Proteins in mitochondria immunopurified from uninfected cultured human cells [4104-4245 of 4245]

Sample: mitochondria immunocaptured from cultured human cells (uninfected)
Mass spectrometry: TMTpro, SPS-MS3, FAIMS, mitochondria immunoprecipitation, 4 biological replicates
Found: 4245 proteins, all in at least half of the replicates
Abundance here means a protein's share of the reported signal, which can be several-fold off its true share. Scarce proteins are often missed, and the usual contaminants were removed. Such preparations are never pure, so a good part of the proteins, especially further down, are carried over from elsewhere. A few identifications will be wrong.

ORC ubiquitin ligase 1 (OBI1): 0.45 ppm, known location: chromosome; Tastin (TROAP): 0.44 ppm, known location: cytoplasm; U7 snRNA-associated Sm-like protein LSm11 (LSM11): 0.44 ppm, known location: nucleus; Anaphase-promoting complex subunit 1 (ANAPC1): 0.44 ppm; Pre-mRNA-splicing factor SYF1 (XAB2): 0.44 ppm, known location: nucleus; Calcineurin-binding protein cabin-1 (CABIN1): 0.43 ppm, known location: nucleus; Suppressor APC domain-containing protein 2 (SAPCD2): 0.43 ppm, known location: cytoplasm and nucleus; Zinc finger protein 655 (ZNF655): 0.43 ppm, known location: nucleus; Membrane-associated phosphatidylinositol transfer protein 1 (PITPNM1): 0.43 ppm, known location: cytoplasm and Golgi; Destrin (DSTN): 0.42 ppm; LIM domain-containing protein ajuba (AJUBA): 0.42 ppm, known location: cytoplasm and cytoskeleton; G protein-coupled receptor kinase 6 (GRK6): 0.42 ppm, known location: membrane; Mini-chromosome maintenance complex-binding protein (MCMBP): 0.42 ppm, known location: nucleus; Ribosome quality control complex subunit NEMF (NEMF): 0.42 ppm, known location: cytoplasm and cytosol; E3 ubiquitin-protein ligase MARCHF6 (MARCHF6): 0.41 ppm, known location: endoplasmic reticulum; Protein IMPACT (IMPACT): 0.41 ppm, known location: cytoplasm; KATNB1-like protein 1 (KATNBL1): 0.41 ppm, known location: nucleus and cytoplasm; Store-operated calcium entry-associated regulatory factor (SARAF): 0.41 ppm, known location: endoplasmic reticulum; ATP-dependent RNA helicase DDX1 (DDX1): 0.41 ppm, known location: nucleus and cytoplasm; Methyl-CpG-binding domain protein 1 (MBD1): 0.4 ppm, known location: nucleus and chromosome; Insulin receptor substrate 2 (IRS2): 0.4 ppm, known location: cytoplasm and cytosol; Adiponectin receptor protein 1 (ADIPOR1): 0.39 ppm, known location: cell membrane; Cell division cycle protein 23 homolog (CDC23): 0.39 ppm; Ankyrin repeat domain-containing protein 17 (ANKRD17): 0.39 ppm, known location: cytoplasm and nucleus; Required for excision 1-B domain-containing protein (REX1BD): 0.39 ppm; DCC-interacting protein 13-alpha (APPL1): 0.39 ppm, known location: early endosome membrane and nucleus; Sister chromatid cohesion protein PDS5 homolog A (PDS5A): 0.39 ppm, known location: nucleus; Zinc finger and SCAN domain-containing protein 12 (ZSCAN12): 0.39 ppm, known location: nucleus.
TNFAIP3-interacting protein 1 (TNIP1): 0.38 ppm, known location: cytoplasm and nucleus; E3 ubiquitin-protein ligase TRIM41 (TRIM41): 0.38 ppm, known location: cytoplasm and nucleus; Proteasome activator complex subunit 2 (PSME2): 0.38 ppm; Alpha-adducin (ADD1): 0.38 ppm, known location: cytoplasm and cytoskeleton; Uncharacterized protein C19orf47 (C19orf47): 0.38 ppm; Cytotoxic granule associated RNA binding protein TIA1 (TIA1): 0.37 ppm, known location: nucleus and cytoplasm; Low-density lipoprotein receptor-related protein 10 (LRP10): 0.37 ppm, known location: membrane and coated pit; E3 ubiquitin-protein ligase UBR5 (UBR5): 0.36 ppm, known location: nucleus and cytoplasm; Transcription initiation factor IIA subunit 1 (GTF2A1): 0.36 ppm, known location: nucleus; Homeobox protein Hox-B7 (HOXB7): 0.36 ppm, known location: nucleus; Protein Jumonji (JARID2): 0.35 ppm, known location: nucleus; Chromodomain-helicase-DNA-binding protein 8 (CHD8): 0.35 ppm, known location: nucleus; Eukaryotic translation initiation factor 3 subunit B (EIF3B): 0.35 ppm, known location: cytoplasm and stress granule; Nucleoporin Nup37 (NUP37): 0.34 ppm, known location: chromosome and centromere; Pre-mRNA-splicing factor ATP-dependent RNA helicase PRP16 (DHX38): 0.34 ppm, known location: nucleus; Heat shock-related 70 kDa protein 2 (HSPA2): 0.34 ppm, known location: cytoplasm and cytoskeleton; Syntenin-1 (SDCBP): 0.34 ppm, known location: cell junction and focal adhesion; Homologous-pairing protein 2 homolog (PSMC3IP): 0.33 ppm, known location: nucleus; BLOC-1-related complex subunit 6 (BORCS6): 0.33 ppm, known location: lysosome; Stonin-2 (STON2): 0.32 ppm, known location: cytoplasm and membrane; NF-kappa-B inhibitor epsilon (NFKBIE): 0.32 ppm, known location: cytoplasm; Protein timeless homolog (TIMELESS): 0.32 ppm, known location: nucleus and chromosome; Protein HGH1 homolog (HGH1): 0.32 ppm; Ras-related protein Ral-B (RALB): 0.31 ppm, known location: cell membrane and midbody; Adapter SH3BGRL (SH3BGRL): 0.31 ppm, known location: cytoplasm and cytosol; Phosphoribosylformylglycinamidine synthase (PFAS): 0.31 ppm, known location: cytoplasm; Zinc finger protein 579 (ZNF579): 0.31 ppm, known location: nucleus; Steroid hormone receptor ERR1 (ESRRA): 0.31 ppm, known location: nucleus and cytoplasm.
SPRY domain-containing protein 3 (SPRYD3): 0.3 ppm; ER degradation-enhancing alpha-mannosidase-like protein 2 (EDEM2): 0.3 ppm, known location: endoplasmic reticulum; Histone-lysine N-methyltransferase EHMT2 (EHMT2): 0.3 ppm, known location: nucleus and chromosome; mRNA export factor GLE1 (GLE1): 0.29 ppm, known location: nucleus and cytoplasm; Adenylate cyclase type 9 (ADCY9): 0.29 ppm, known location: cell membrane; Conserved oligomeric Golgi complex subunit 3 (COG3): 0.29 ppm, known location: Golgi; Chondroitin sulfate synthase 1 (CHSY1): 0.28 ppm, known location: Golgi and secreted; Serine/threonine-protein phosphatase 6 regulatory ankyrin repeat subunit C (ANKRD52): 0.28 ppm; RING finger protein 214 (RNF214): 0.28 ppm; Protein Niban 1 (NIBAN1): 0.28 ppm, known location: cytoplasm and membrane; tRNA-splicing endonuclease subunit Sen34 (TSEN34): 0.28 ppm, known location: nucleus and nucleolus; Rho guanine nucleotide exchange factor 7 (ARHGEF7): 0.28 ppm, known location: cell junction and focal adhesion; Golgi-resident adenosine 3',5'-bisphosphate 3'-phosphatase (BPNT2): 0.28 ppm, known location: Golgi; Furin (FURIN): 0.27 ppm, known location: Golgi and cell membrane; FK506-binding protein 15 (FKBP15): 0.27 ppm, known location: cytoplasm and cell projection; Partner and localizer of BRCA2 (PALB2): 0.26 ppm, known location: nucleus; Exportin-1 (XPO1): 0.26 ppm, known location: cytoplasm and nucleus; Rab GTPase-binding effector protein 2 (RABEP2): 0.25 ppm, known location: cytoplasm and early endosome; Collagen alpha-1(II) chain (COL2A1): 0.25 ppm, known location: secreted and extracellular space; WD repeat-containing protein 3 (WDR3): 0.25 ppm, known location: nucleus and nucleolus; GRIP and coiled-coil domain-containing protein 1 (GCC1): 0.24 ppm, known location: cytoplasm and Golgi; Sphingosine kinase 1 (SPHK1): 0.24 ppm, known location: cytoplasm and nucleus; Protein MTSS 2 (MTSS2): 0.24 ppm, known location: cytoplasm and cell projection; Protein KTI12 homolog (KTI12): 0.23 ppm; Kinesin-like protein KIF1B (KIF1B): 0.23 ppm, known location: cytoplasm and cytoskeleton; Plasma alpha-L-fucosidase (FUCA2): 0.23 ppm, known location: secreted; Mdm2-binding protein (MTBP): 0.23 ppm; Epidermal growth factor receptor substrate 15-like 1 (EPS15L1): 0.23 ppm, known location: cell membrane and nucleus.
General transcription factor 3C polypeptide 3 (GTF3C3): 0.23 ppm, known location: nucleus; NCK-interacting protein with SH3 domain (NCKIPSD): 0.23 ppm, known location: nucleus; DNA-directed RNA polymerase II subunit GRINL1A (POLR2M): 0.23 ppm, known location: nucleus; Protein kinase (pk): 0.22 ppm; Heparan sulfate 2-O-sulfotransferase 1 (HS2ST1): 0.22 ppm, known location: Golgi; Symplekin (SYMPK): 0.22 ppm, known location: cytoplasm and cytoskeleton; Zinc finger protein 189 (ZNF189): 0.22 ppm, known location: nucleus; Brain-enriched guanylate kinase-associated protein (BEGAIN): 0.21 ppm, known location: cytoplasm and membrane; Proteasome adapter and scaffold protein ECM29 (ECPAS): 0.21 ppm, known location: endoplasmic reticulum and endosome; Teneurin-3 (TENM3): 0.21 ppm, known location: cell membrane and cell projection; Transmembrane 7 superfamily member 3 (TM7SF3): 0.21 ppm, known location: cell membrane; ADP-ribosylation factor-binding protein GGA2 (GGA2): 0.21 ppm, known location: Golgi and endosome membrane; Importin subunit alpha-7 (KPNA6): 0.2 ppm; Zinc finger protein 584 (ZNF584): 0.2 ppm, known location: nucleus; Serine/threonine-protein kinase A-Raf (ARAF): 0.19 ppm; B9 domain-containing protein 1 (B9D1): 0.19 ppm, known location: cytoplasm and cytoskeleton; Lys-63-specific deubiquitinase BRCC36 (BRCC3): 0.19 ppm, known location: nucleus and cytoplasm; Centrosomal protein kizuna (KIZ): 0.19 ppm, known location: cytoplasm and cytoskeleton; Ubiquitin carboxyl-terminal hydrolase 1 (USP1): 0.19 ppm, known location: nucleus; Pseudouridylate synthase 7 homolog (PUS7): 0.19 ppm, known location: nucleus; Regulator of microtubule dynamics protein 2 (RMDN2): 0.18 ppm, known location: membrane and cytoplasm; Protein tweety homolog 3 (TTYH3): 0.18 ppm, known location: cell membrane; RB-associated KRAB zinc finger protein (RBAK): 0.18 ppm, known location: nucleus; Ras association domain-containing protein 7 (RASSF7): 0.17 ppm, known location: cytoplasm and cytoskeleton; Myc proto-oncogene protein (MYC): 0.17 ppm, known location: nucleus and nucleoplasm; Acyl-CoA dehydrogenase family member 11 (ACAD11): 0.16 ppm, known location: peroxisome and mitochondrion; Renin receptor (ATP6AP2): 0.16 ppm, known location: endoplasmic reticulum and lysosome; Pleckstrin homology domain-containing family G member 2 (PLEKHG2): 0.15 ppm.
Ubiquitin-conjugating enzyme E2 A (UBE2A): 0.15 ppm, known location: late endosome and lysosome; Kanadaptin (SLC4A1AP): 0.15 ppm, known location: nucleus and cytoplasm; Histone deacetylase 7 (HDAC7): 0.15 ppm, known location: nucleus and cytoplasm; BAG family molecular chaperone regulator 4 (BAG4): 0.15 ppm, known location: cytoplasm; TRAF3-interacting protein 1 (TRAF3IP1): 0.15 ppm, known location: cytoplasm and cytoskeleton; Acylphosphatase-2 (ACYP2): 0.14 ppm; Pleckstrin homology-like domain family B member 1 (PHLDB1): 0.14 ppm; Metal transporter CNNM3 (CNNM3): 0.14 ppm, known location: cell membrane; Aspartyl aminopeptidase (DNPEP): 0.13 ppm, known location: cytoplasm; Testican-1 (SPOCK1): 0.13 ppm, known location: secreted and extracellular space; Interferon-induced protein with tetratricopeptide repeats 5 (IFIT5): 0.13 ppm, known location: cell projection and ruffle membrane; Copine-1 (CPNE1): 0.12 ppm, known location: nucleus and cytoplasm; Lipoma-preferred partner (LPP): 0.12 ppm, known location: nucleus and cytoplasm; Caspase recruitment domain-containing protein 10 (CARD10): 0.12 ppm, known location: cytoplasm; Cytosolic Fe-S cluster assembly factor NUBP2 (NUBP2): 0.11 ppm, known location: nucleus and cytoplasm; Exonuclease 1 (EXO1): 0.11 ppm, known location: nucleus; Vacuolar protein sorting-associated protein 28 homolog (VPS28): 0.11 ppm, known location: cell membrane and late endosome membrane; E3 ubiquitin-protein ligase UBR4 (UBR4): 0.093 ppm, known location: cytoplasm and cytoskeleton; S phase cyclin A-associated protein in the endoplasmic reticulum (SCAPER): 0.085 ppm, known location: endoplasmic reticulum and nucleus; Urokinase-type plasminogen activator (PLAU): 0.083 ppm, seen in 3 of 4, known location: secreted; Zinc finger protein 446 (ZNF446): 0.079 ppm, seen in 3 of 4, known location: nucleus; Nuclear apoptosis-inducing factor 1 (NAIF1): 0.076 ppm, known location: nucleus; Signal transducer and activator of transcription 3 (STAT3): 0.072 ppm, seen in 3 of 4, known location: cytoplasm and nucleus; Peroxisome biogenesis factor 10 (PEX10): 0.066 ppm, known location: peroxisome; Trafficking protein particle complex subunit 12 (TRAPPC12): 0.054 ppm, seen in 2 of 4, known location: endoplasmic reticulum and nucleus; Coiled-coil and C2 domain-containing protein 1B (CC2D1B): 0.043 ppm, seen in 2 of 4, known location: nucleus; Nuclear protein localization protein 4 homolog (NPLOC4): 0.038 ppm, seen in 2 of 4, known location: cytoplasm and cytosol; Mitogen-activated protein kinase kinase kinase kinase 4 (MAP4K4): 0.032 ppm, seen in 2 of 4, known location: cytoplasm.
Neuronal calcium sensor 1 (NCS1): 0.032 ppm, seen in 2 of 4, known location: Golgi and postsynaptic density; Phosphatidylserine synthase 1 (PTDSS1): 0.03 ppm, seen in 2 of 4, known location: endoplasmic reticulum.